## Homo sapiens CYSRT1 (Cysteine-rich tail protein 1) [A8MQ03]

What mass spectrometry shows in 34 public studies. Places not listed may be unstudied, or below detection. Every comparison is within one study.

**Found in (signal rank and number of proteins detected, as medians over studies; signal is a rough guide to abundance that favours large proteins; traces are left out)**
• esophageal epithelium: no. 340 of 2500 (1 study)
• skin organoid epidermis: no. 1000 of 7100 (1 study)
• EBC-1 cells: no. 1500 of 5000 (2 studies)
• jejunal enteroids: no. 1900 of 6700 (1 study)
• esophagus: no. 1400 of 2800 (4 studies, 380 to 2200)
• NCI-H292 cells: no. 2600 of 6000 (1 study)
• bronchial epithelial cells (Homo sapiens with Severe acute respiratory syndrome-related coronavirus): no. 2600 of 5400 (1 study)
• ABC-1 cells: no. 2200 of 3300 (1 study)
• A431 cells: no. 3000 of 6200 (2 studies)
• bronchial epithelial cells: no. 2800 of 5500 (1 study)
• H441 cells: no. 3600 of 7700 (2 studies, 3100 to 4100)
• bronchial epithelial cells (Homo sapiens with Severe acute respiratory syndrome coronavirus 2): no. 3100 of 5400 (1 study)
• HaCaT cells: no. 4200 of 9000 (2 studies)
• MCF10A cells: no. 4600 of 8400 (2 studies, 4300 to 5000)
• HepG2 cells: no. 5200 of 8400 (2 studies, 4300 to 6100)
• MCF7 cells: no. 5800 of 8300 (1 study)
• SNU-C5 cells (Homo sapiens with Escherichia coli): no. 6100 of 9100 (1 study)
• LS180 cells: no. 7600 of 11000 (1 study)

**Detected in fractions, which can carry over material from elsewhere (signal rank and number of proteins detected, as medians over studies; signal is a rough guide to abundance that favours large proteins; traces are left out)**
• amniotic fluid, extracellular vesicles: no. 440 of 1900 (1 study)
• ARPE-19 cells, early endosomes: no. 600 of 2600 (1 study)
• MCF10A cells, extracellular vesicles: no. 550 of 2100 (1 study)

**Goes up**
• term vs second trimester gestation [extracellular vesicles isolated from human amniotic fluid]: 4-fold (n=6)
• DZNep vs vehicle, SARS-CoV-2 infected [primary normal human bronchial epithelial cells (NHBE) grown in culture]: 1.6-fold (n=6)
• long-term estrogen deprivation vs parental regular medium [human MCF7 breast cancer cells]: 3.6-fold (n=3)
• cisplatin-resistant vs cisplatin-sensitive [human MDA-MB-231 triple-negative breast cancer cells]: 1.6-fold (n=3)
• abrocitinib 4 weeks vs before treatment, lesional skin [skin tape strips from adults with moderate-to-severe atopic dermatitis, abrocitinib arm]: 2.6-fold (n=11)
• MZ1-resistant vs parental [human SUM159 breast cancer cells]: quantified only in MZ1-resistant (n=4)
• hypoxia vs normoxia, both at pH 6.4 [human SW1222 colorectal cancer cells]: 2.1-fold (n=3)

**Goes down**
• active eosinophilic esophagitis vs controls without active disease [esophageal biopsies from people]: 2.3-fold (n=15)
• Barrett's esophagus vs normal esophagus [esophageal biopsies from humans]: 2.6-fold (n=5)

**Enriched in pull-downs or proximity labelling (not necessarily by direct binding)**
• StcE E447D pull-down vs unenriched lysate [StcE E447D mucin pull-downs from human Capan-2 pancreatic cancer cell lysate vs human Capan-2 pancreatic cancer cell lysate]: 240-fold (n=3)

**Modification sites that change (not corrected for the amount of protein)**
• S16 phosphorylation (A8MQ03): cisplatin for 24 h vs untreated, V5 control cells [human OVCAR5 ovarian cancer cells]: 3.3-fold lower (n=4)
• S16 phosphorylation (A8MQ03): cisplatin for 24 h vs untreated, V5-CT45 cells [human OVCAR5 ovarian cancer cells]: 5-fold lower (n=4)
• S94 phosphorylation (A8MQ03): 10% serum (10 min) vs untreated [human HaCaT cells]: 41-fold lower (n=4)
• Y12 phosphotyrosine (A8MQ03): ETC-159 (56 h) vs vehicle [orthotopic xenograft tumours of human HPAF-II pancreatic cancer cells in NSG mice]: 3-fold higher (n=5)